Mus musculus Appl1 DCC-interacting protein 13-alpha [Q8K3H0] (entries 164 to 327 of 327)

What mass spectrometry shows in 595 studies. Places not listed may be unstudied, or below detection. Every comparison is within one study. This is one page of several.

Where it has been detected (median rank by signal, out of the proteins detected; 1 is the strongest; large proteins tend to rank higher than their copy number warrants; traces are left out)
  CGR8 cells: no. 2400 of 6000 (1 study)
  alveolar macrophages: no. 1900 of 4000 (1 study)
  posterior presomitic mesoderm: no. 2600 of 7400 (1 study)
  small intestine: no. 2400 of 6000 (2 studies)
  intestinal crypts: no. 2000 of 4100 (1 study)
  Purkinje cells: no. 1600 of 2600 (1 study)
  late 1-cell embryo: no. 2200 of 5200 (2 studies, 2000 to 2500)
  distal colon: no. 2400 of 6000 (1 study)
  lung fibroblasts: no. 2700 of 7100 (1 study)
  anterior presomitic mesoderm: no. 2800 of 7500 (1 study)
  mixed forebrain culture: no. 1800 of 3300 (1 study)
  pancreatic ductal adenocarcinoma xenograft (Homo sapiens with Mus musculus): no. 1700 of 2800 (1 study)
  bone marrow monocytes: no. 2100 of 4100 (1 study)
  bone marrow-derived dendritic cells: no. 1800 of 3200 (1 study)
  brown adipose tissue: no. 2400 of 5300 (6 studies, 1300 to 2800)
  lens fiber cells: no. 1600 of 2300 (1 study)
  back skin: no. 1900 of 3600 (1 study)
  somites: no. 2800 of 7500 (1 study)
  osteoclasts: no. 1900 of 3400 (1 study)
  calvarial osteoblasts: no. 2300 of 4800 (1 study)
  colon: no. 2100 of 3900 (9 studies, middle half 1900 to 2400)
  Y1 cells: no. 1900 of 3400 (1 study)
  intestine: no. 2900 of 7800 (2 studies, 2600 to 3200)
  NIH-3T3 cells: no. 2400 of 5300 (6 studies, 1900 to 3900)
  cultured microglia: no. 2800 of 7000 (1 study)
  MIN6 cells: no. 3000 of 8300 (1 study)
  Pfa1 cells: no. 2100 of 4100 (1 study)
  N9 microglia: no. 2600 of 6300 (1 study)
  peritoneal macrophages: no. 2800 of 6800 (1 study)
  MII oocytes: no. 2400 of 5200 (2 studies, 2300 to 2600)
  femur: no. 2700 of 6200 (1 study)
  calvaria: no. 2300 of 4600 (1 study)
  intestinal epithelial cells: no. 2900 of 7300 (1 study)
  naive CD4+ T cells: no. 2100 of 3800 (3 studies, 830 to 2700)
  Hoxb8 progenitor cells: no. 2400 of 4800 (1 study)
  ileum: no. 2700 of 6100 (1 study)
  head: no. 2600 of 5800 (1 study)
  Hoxb8-derived macrophages: no. 2500 of 5100 (2 studies)
  forearm bone: no. 2800 of 6400 (1 study)
  liver: no. 2700 of 5700 (50 studies, middle half 2200 to 3200)
  morula: no. 2300 of 4300 (2 studies, 2200 to 2400)
  RAW264.7 cells: no. 2600 of 5300 (3 studies, 2600 to 2700)
  cerebrospinal fluid: no. 1900 of 2800 (1 study)
  blood basophils: no. 2200 of 3700 (1 study)
  C2C12 myotubes: no. 2200 of 3700 (4 studies, 1600 to 3100)
  synovial fluid cells: no. 2000 of 3100 (1 study)
  oocytes: no. 2200 of 3900 (3 studies, 2200 to 2600)
  gastruloids: no. 2600 of 5000 (1 study)
  cortical GFP-negative cells: no. 2500 of 4700 (1 study)
  neuroblastoma tumor: no. 3300 of 8200 (2 studies, 2300 to 4300)
  iKras PDAC cells: no. 2600 of 5100 (1 study)
  E0771 cells: no. 2900 of 6000 (1 study)
  hepatoma cells: no. 3500 of 8600 (1 study)
  CLU177 cells: no. 2400 of 4100 (1 study)
  Ba/F3 cells: no. 2800 of 5300 (2 studies, 2400 to 3200)
  lens: no. 2200 of 3200 (1 study)
  submandibular gland: no. 2400 of 3900 (1 study)
  embryonic stem cells: no. 2800 of 5300 (20 studies, middle half 2500 to 3100)
  jejunum: no. 3400 of 7600 (2 studies, 2900 to 3800)
  sublingual gland: no. 2400 of 3900 (1 study)
  alveolar type 2 cells: no. 2400 of 3700 (1 study)
  small cell lung cancer cells: no. 2900 of 5700 (1 study)
  T-cell blasts: no. 2500 of 4100 (1 study)
  pelvis: no. 3100 of 6100 (1 study)
  pancreatic epithelial cells: no. 2900 of 5400 (1 study)
  Th17 cells: no. 2700 of 4600 (2 studies, 1900 to 3400)
  colon epithelium (Mus musculus with Citrobacter rodentium): no. 3200 of 6300 (1 study)
  gastric epithelial cells: no. 2600 of 4400 (1 study)
  hepatocytes: no. 3500 of 7600 (3 studies, 1600 to 4800)
  Hoxb8-derived neutrophils: no. 2500 of 3900 (1 study)
  immortalized bone marrow-derived macrophages: no. 2700 of 4400 (3 studies, 2200 to 3600)
  kidney medullary cells: no. 2700 of 4200 (1 study)
  macrophages: no. 3100 of 5500 (2 studies, 2700 to 3500)
  mIMCD-3 cells: no. 3000 of 5100 (2 studies, 2200 to 3800)
  liver-recruited macrophages: no. 2900 of 4600 (1 study)
  embryo: no. 3200 of 5700 (1 study)
  blastocyst: no. 3000 of 5200 (2 studies, 3000 to 3100)
  Neuro-2a cells: no. 3600 of 7200 (2 studies, 3400 to 3900)
  γδT17 cells: no. 3300 of 6100 (1 study)
  Hepa 1-6 cells: no. 3800 of 7800 (1 study)
  BV-2 cells: no. 3700 of 7100 (2 studies, 3200 to 4200)
  splenic red pulp macrophages: no. 3600 of 6400 (1 study)
  MEF cells: no. 3300 of 5100 (1 study)
  B16-F10 cells: no. 4000 of 7400 (1 study)
  skin fibroblasts: no. 3500 of 5400 (1 study)
  ML-1 cells: no. 4100 of 7000 (1 study)
  BMA3.1A7 cells: no. 3700 of 5500 (1 study)
  bEnd.3 cells: no. 3900 of 5600 (1 study)
  hematopoietic progenitor cells: no. 4200 of 6600 (1 study)
  pancreatic cancer cells: no. 4700 of 7100 (1 study)

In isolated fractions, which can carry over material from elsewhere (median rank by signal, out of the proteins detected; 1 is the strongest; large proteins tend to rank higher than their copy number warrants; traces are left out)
  cerebral cortex, synaptoneurosomes: no. 700 of 8600 (1 study)
  cerebral cortex, cytosol: no. 1000 of 8200 (1 study)
  hippocampus, cytosol: no. 1000 of 7800 (1 study)
  gastrocnemius muscle, soluble fraction: no. 860 of 4300 (1 study)
  cortical neuron neurites, neurites: no. 910 of 4500 (1 study)
  heart, membranes: no. 950 of 4900 (1 study)
  liver, post-nuclear supernatant: no. 930 of 3800 (1 study)
  brain microvessels, microvascular fragments: no. 1500 of 9100 (1 study)
  heart left ventricle, soluble fraction: no. 980 of 3800 (1 study)
  striatum, synaptosomes: no. 1500 of 7800 (1 study)
  bone marrow, cytoplasm: no. 1500 of 7300 (1 study)
  brain, synaptoneurosomes: no. 1200 of 4300 (1 study)
  primary myoblasts, cytoplasm: no. 1100 of 3800 (1 study)
  cortical neuron soma, soma: no. 1400 of 5800 (1 study)
  hippocampus, synaptosomes: no. 1300 of 4900 (4 studies, 490 to 2200)
  cerebral cortex, synaptosomes: no. 1500 of 6400 (2 studies, 1200 to 1800)
  bone marrow neutrophils, neutrophil extracellular traps: no. 1300 of 4600 (1 study)
  lung, nuclear extract: no. 1900 of 7400 (1 study)

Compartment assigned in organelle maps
  actin-binding proteins: cortical neurons, primary neurons
  cytosol: E14TG2a cells
  cytoplasm: liver

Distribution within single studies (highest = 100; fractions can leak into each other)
  brain 100, kidney 49, liver 44
  thymus 100, spleen 26, lung 14
  cultured microglia 100, microglia 91, BV-2 cells 37
  brain 100, kidney 49, liver 38
  brain 100, lung 83, subcutaneous white adipose tissue 63, gonadal adipose tissue 61, down to bone marrow 30
  fractions of neural stem cells: cytosol 100, whole 72, nucleus 16
  fractions of 4T1 cells: large extracellular vesicles 100, blebbisomes 80, 2800 g pellet 72, small extracellular vesicles 66, down to motile vesicles 39

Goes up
  C. rodentium-attached vs non-attached cells, wild-type infection at 6 dpi, in EpCAM+ colonic epithelial cells sorted from distal colon of C57BL/6 mice: 1.3x (n=3)
  hepatocyte-specific Atg7 knockout vs control, in cytoplasmic fraction of livers from 3-month-old C57BL/6 mice: 2.1x
  hepatocyte Atg7 knockout with p62 S351A vs control, in cytoplasmic fraction of livers from 3-month-old C57BL/6 mice: 1.9x
  32 °C vs 37 °C, both in 350 mOsm/l medium, in quiescent primary lung fibroblasts from mice, grown to confluence in culture: 1.4x (n=2)
  8F mini-oocytes (day 21) vs in vivo fully grown oocytes, in oocyte-like cells (mini-oocytes) induced in culture from mouse embryonic stem cells vs fully grown oocytes collected from ovaries of mice: 1.6x (n=3)
  24 h 2D culture of primary hepatocytes vs whole liver, in primary hepatocytes isolated from liver of adult male C57BL/6NTac mice and 2D-cultured vs liver of adult male C57BL/6NTac mice: 2.7x (n=8)

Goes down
  LPS + IL-4 stimulation vs naive, in primary B cells from mouse lymph nodes, activated in culture: 2x (n=3)
  TLR9 ligand added vs none, in wild-type B cells stimulated with anti-IgM and anti-CD40, in splenic CD23+ B cells from mice, purified and stimulated in vitro: 1.8x (n=4)
  TLR9 ligand added vs none, in Rock1 knockout B cells stimulated with anti-IgM and anti-CD40, in splenic CD23+ B cells from mice, purified and stimulated in vitro: 1.7x (n=4)
  CYLD-deficient vs wild-type, day 3 of reprogramming, in mouse embryonic fibroblasts and early iPSC colonies during reprogramming with Yamanaka factors: 1.8x (n=3)
  CYLD-deficient vs wild-type, day 4 of reprogramming, in mouse embryonic fibroblasts and early iPSC colonies during reprogramming with Yamanaka factors: 1.9x (n=3)
  LPS (24 h) vs untreated, in MARCKS knockout cells, in immortalized mouse macrophages with CRISPR MARCKS knockout: 2.3x (n=3)
  p62 T352A knock-in vs p62 wild type, both with hepatocyte Atg7 knockout, in cytoplasmic fraction of livers from 3-month-old C57BL/6 mice: 1.5x
  osmotic stress (sucrose 450 mosm/L, 24 h) vs control medium, both mock transfected, in mouse embryonic fibroblast (MEF) cells: 1.8x (n=5)
  valinomycin with oleic acid vs valinomycin alone, in mouse NIH-3T3 fibroblasts: quantified only in Valinomycin (n=3)

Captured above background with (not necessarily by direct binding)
  inceptor antibody IP vs isotype control IP, in anti-inceptor immunoprecipitates from testis of adult wild-type mice vs anti-IgG isotype control immunoprecipitates from testis of adult wild-type mice: 6.2x (n=6)
  PP1γ antibody pull-down vs IgG control, in anti-PP1γ immunoprecipitation from testis of adult C57BL/6 mice: quantified only in PP1γ IP (n=3)

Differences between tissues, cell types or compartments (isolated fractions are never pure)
  MoVes vs large EVs, in extracellular vesicles from mouse 4T1 breast cancer cells: 2.7x lower (n=3)
  brain capillary fraction vs whole brain lysate, in Mus musculus: 3x lower (n=4)
  GFP-positive vs reporter-negative cells, in FACS-sorted cells from mouse embryonic stem cell-derived gastruloids: 1.6x higher (n=3)
  kidney vs brain, in Mus musculus: 2.1x lower (n=2)
  kidney vs liver, ZT4, in Mus musculus nuclear extract: 2.1x higher (n=3)
  kidney vs liver, ZT7, in Mus musculus nuclear extract: 2x higher (n=3)
  kidney vs liver, ZT10, in Mus musculus nuclear extract: 1.6x higher (n=3)
  liver vs brain, in Mus musculus: 2.3x lower (n=2)
  liver vs brain, in Mus musculus: 2.6x lower (n=2)
  lung vs liver, ZT7, in Mus musculus nuclear extract: 2.8x higher (n=3)
  lung vs liver, ZT10, in Mus musculus nuclear extract: 2.7x higher (n=3)
  nucleus vs cytosol, in mouse neural stem cells: 4.5x lower (n=4)
  sorted mast cells vs total peritoneal exudate cells, in Mus musculus: 3.7x higher (n=6)
  thymus vs spleen, in Mus musculus: 3.4x higher (n=3)

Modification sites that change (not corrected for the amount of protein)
  S401 phosphorylation (Q8K3H0): insulin (100 nM, 10 min) vs no insulin, in control cells, in mouse 3T3-L1 adipocytes differentiated in culture: 1.5x lower (n=6)
  S401 phosphorylation (Q8K3H0): dexamethasone vs untreated, both unstimulated, in mouse 3T3-L1 adipocytes differentiated in culture: 1.6x lower (n=4)
  S401 phosphorylation (Q8K3H0): EPO vs untreated, wild-type JAK2, in mouse Ba/F3 pro-B cells expressing JAK2: 2.9x lower (n=4)
  S401 phosphorylation (Q8K3H0): ruxolitinib and EPO vs EPO alone, wild-type JAK2, in mouse Ba/F3 pro-B cells expressing JAK2: 3x higher (n=4)
  S401 phosphorylation (Q8K3H0): HBSS starvation (1 h) vs fed DMEM, in ULK1-re-expressing cells, in ULK1/ULK2 double knockout mouse embryonic fibroblasts: 1.6x higher (n=5)
  S401 phosphorylation (Q8K3H0): enalapril and metoprolol vs saline, in sham-operated mice, in left ventricle tissue of adult mice: 1.8x higher (n=6)
  S401 phosphorylation (Q8K3H0): high KCl (56 mM, 5 min) vs low KCl (5.6 mM, 5 min), in cultured hippocampal neurons from mouse embryos (DIV21): 2.1x lower (n=4)
  S401 phosphorylation (Q8K3H0): long-acting glucagon analogue vs vehicle, chow diet, in liver of mice: 3x lower (n=4)
  S401 phosphorylation (Q8K3H0): 32 °C vs 37 °C, both in 350 mOsm/l medium, in quiescent primary lung fibroblasts from mice, grown to confluence in culture: 1.5x higher (n=2)
  S401 phosphorylation (Q8K3H0): compound 258 (2 h) vs vehicle (2 h), in muscle bundles of mice: 2.5x lower (n=5)
  S401 phosphorylation (Q8K3H0): compound 258 (30 min) vs vehicle (30 min), in muscle bundles of mice: 1.8x lower (n=5)
  S401 phosphorylation (Q8K3H0): day 3 vs day 1 after plating, Erk1 R84H, in mouse NIH3T3 cell clones stably expressing human Erk1: 2.2x lower (n=3)
  S689 phosphorylation (Q8K3H0): human ULK1 re-expression vs vector control, both starved in HBSS, in ULK1/ULK2 double knockout mouse embryonic fibroblasts: 7.6x higher (n=5)
  S691 phosphorylation (Q8K3H0): high KCl (56 mM, 5 min) vs low KCl (5.6 mM, 5 min), in cultured hippocampal neurons from mouse embryos (DIV21): 1.4x higher (n=4)